18S rRNA (guanine-N(7))-methyltransferase RID2 (RID2), Arabidopsis thaliana

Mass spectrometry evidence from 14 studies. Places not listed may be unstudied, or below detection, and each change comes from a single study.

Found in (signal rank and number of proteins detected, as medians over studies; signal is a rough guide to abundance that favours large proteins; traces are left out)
* mature pollen  #2000 of 3700 (1 study)
* cultured cells  #2400 of 5100 (2 studies, 1000 to 3900)
* root  #3100 of 6600 (3 studies, 2800 to 4000)
* cell suspension culture  #3300 of 4800 (1 study)
* seedling  #4200 of 6100 (5 studies, 2300 to 4400)
* whole plant  #7000 of 10000 (1 study)

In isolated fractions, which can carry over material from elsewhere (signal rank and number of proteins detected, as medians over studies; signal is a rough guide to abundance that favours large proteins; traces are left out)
* cell suspension culture, soluble fraction  #1400 of 6000 (1 study)

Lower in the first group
* lon1-1 mutant vs wild type Col-0, in 8-day-old dark-grown seedlings of Arabidopsis thaliana: 1.6× (n=3)
* light-grown vs dark-grown, in Arabidopsis thaliana cell suspension cultures: 1.8× (n=4)